Title: WTAP – Female-lethal(2)D homolog in Gallus gallus [E1BV94]

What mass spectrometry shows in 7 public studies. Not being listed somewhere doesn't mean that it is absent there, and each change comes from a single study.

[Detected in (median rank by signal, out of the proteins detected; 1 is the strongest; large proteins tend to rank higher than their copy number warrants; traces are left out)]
  bursa of Fabricius (Gallus gallus with Reticuloendotheliosis virus) | rank 860 of 5600 (1 study)
  DT40 cells | rank 1900 of 5100 (2 studies, 1100 to 2600)
  midbrain | rank 2900 of 5800 (1 study)
  chondrogenic micromass culture | rank 3300 of 5900 (1 study)
  brain | rank 3800 of 6300 (1 study)

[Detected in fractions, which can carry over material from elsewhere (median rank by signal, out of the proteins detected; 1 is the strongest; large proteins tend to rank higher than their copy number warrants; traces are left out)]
  DT40 cells, chromatin | rank 510 of 4200 (1 study)

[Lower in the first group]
  day 15 vs day 1 of chondrogenic culture, in chondrogenic micromass cultures from chicken embryonic limb bud chondroprogenitor cells: 3.8× (n=3)
  day 6 vs day 1 of chondrogenic culture, in chondrogenic micromass cultures from chicken embryonic limb bud chondroprogenitor cells: quantified only in Day 1 (n=3)

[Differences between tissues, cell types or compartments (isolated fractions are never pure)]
  migrasomes (collagen) vs cell body, in Gallus gallus embryo cells: 3.5× lower (n=3)
  migrasomes (trypsin) vs cell body, in Gallus gallus embryo cells: 3.1× lower (n=2)